Title: Mus musculus Exostosin-1 (Ext1)

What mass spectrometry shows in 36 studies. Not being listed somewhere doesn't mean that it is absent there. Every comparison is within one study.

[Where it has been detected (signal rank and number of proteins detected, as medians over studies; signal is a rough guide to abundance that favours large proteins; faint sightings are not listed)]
  ascites | no. 350 of 1500 (2 studies, 320 to 380)
  amniotic fluid | no. 310 of 530 (1 study)
  blood plasma | no. 650 of 1200 (4 studies, 550 to 780)
  blood myeloid cells | no. 1800 of 6000 (1 study)
  nucleus pulposus | no. 2600 of 4300 (1 study)
  podocytes | no. 3500 of 7400 (1 study)
  embryonic fibroblasts | no. 3900 of 7700 (3 studies, 3700 to 5300)
  fibroblasts | no. 4200 of 7900 (1 study)
  tenocytes | no. 3900 of 6200 (1 study)
  primary neurons | no. 5200 of 9200 (1 study)
  cortical astrocytes | no. 4400 of 6500 (1 study)
  NSC-34 cells | no. 4400 of 6300 (1 study)
  lung fibroblasts | no. 4700 of 7100 (1 study)
  cortical neurons | no. 5400 of 8600 (1 study)
  thoracic aorta | no. 5400 of 7900 (1 study)

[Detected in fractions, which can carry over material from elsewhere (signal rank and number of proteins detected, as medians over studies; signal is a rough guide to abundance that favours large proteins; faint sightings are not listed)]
  Melan-A cells, extracellular vesicles | no. 75 of 830 (1 study)
  reprogrammed hepatocytes, culture medium | no. 150 of 1700 (1 study)
  67NR cells, extracellular vesicles | no. 120 of 510 (1 study)
  pancreatic cancer cells, culture medium | no. 350 of 2800 (1 study)
  8661 pancreatic cancer cells, culture medium | no. 340 of 2600 (1 study)
  SCLC cells, extracellular vesicles | no. 340 of 2300 (1 study)
  cultured cancer cell lines, extracellular vesicles | no. 360 of 1400 (1 study)
  B16-F1 cells, extracellular vesicles | no. 420 of 1500 (1 study)
  9091 pancreatic cancer cells, culture medium | no. 690 of 2700 (1 study)
  brain endothelial cells, extracellular vesicles | no. 940 of 4900 (1 study)

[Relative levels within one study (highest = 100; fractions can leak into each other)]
  fractions of 4T1 cells: small extracellular vesicles 100, motile vesicles 59, 2800 g pellet 34, blebbisomes 15, down to large extracellular vesicles 12

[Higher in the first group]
  low-quality vs standard-quality feeder layer, medium at 16 h — conditioned medium of lethally irradiated mouse 3T3-J2 fibroblast feeder cells — 3.2x (n=3)
  Myc knockout vs control — splenic follicular B cells from mice, sorted and activated in culture with anti-IgM and IL-4 for 24 h — 2.1x (n=3)
  wild-type C. rodentium-attached cells (6 dpi) vs uninfected — EpCAM+ colonic epithelial cells sorted from distal colon of C57BL/6 mice — 1.6x (n=3)
  CRM12 C. rodentium-attached cells (6 dpi) vs uninfected — EpCAM+ colonic epithelial cells sorted from distal colon of C57BL/6 mice — 1.5x (n=3)
  Ctu1 knockout vs control, both with 50 nM rapamycin — mouse EPP2 pancreatic cancer cells with doxycycline-induced Cas9 — 2.2x (n=5)
  Elp3 knockout vs control, both with 50 nM rapamycin — mouse EPP2 pancreatic cancer cells with doxycycline-induced Cas9 — 2.2x (n=5)
  50 nM rapamycin (40 h) vs DMSO in Elp3 knockout cells — mouse EPP2 pancreatic cancer cells with doxycycline-induced Cas9 — 2.2x (n=5)
  anti-THSD7A IgG vs control IgG, in wild-type mice — isolated glomeruli of mice — 1.5x (n=7)
  CpG vs mock — MutuDC dendritic cell line from mouse — 2.7x (n=3)

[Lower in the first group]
  trametinib plus nintedanib (3 days) vs untreated — secreted proteins in concentrated culture supernatant of mouse 9091 pancreatic cancer cells — 2.2x (n=3)
  trametinib plus nintedanib (7 days) vs untreated — secreted proteins in concentrated culture supernatant of mouse 9091 pancreatic cancer cells — 3x (n=3)
  450 mOsm/l medium vs 350 mOsm/l control, both at 37 °C — quiescent primary lung fibroblasts from mice, grown to confluence in culture — 1.3x (n=2)
  tirapazamine-resistant subline (kept in 5 µM tirapazamine) vs parental line — mouse MH22a hepatoma cells — 1.4x (n=3)
  BB94 vs DMSO — conditioned medium of cultured pancreatic cancer cells derived from KPCP mouse tumors — 1.9x (n=3)

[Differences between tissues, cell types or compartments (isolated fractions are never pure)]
  MoVes vs small EVs — extracellular vesicles from mouse 4T1 breast cancer cells — 1.5x lower (n=3)
  MoVes vs large EVs — extracellular vesicles from mouse 4T1 breast cancer cells — 4.2x higher (n=3)